DOCK7 Dedicator of cytokinesis 7 in Chlorocebus sabaeus [A0A0D9S737]

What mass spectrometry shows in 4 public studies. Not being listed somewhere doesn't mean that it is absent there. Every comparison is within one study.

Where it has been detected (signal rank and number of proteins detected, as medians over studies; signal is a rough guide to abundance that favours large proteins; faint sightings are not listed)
- Vero E6 cells [rank 1600 of 5100 (2 studies, 1000 to 2100)]
- Vero E6 cells (Chlorocebus sabaeus with Severe acute respiratory syndrome coronavirus 2) [rank 1700 of 4400 (3 studies, 1100 to 1900)]
- COS-7 cells [rank 2500 of 7900 (1 study)]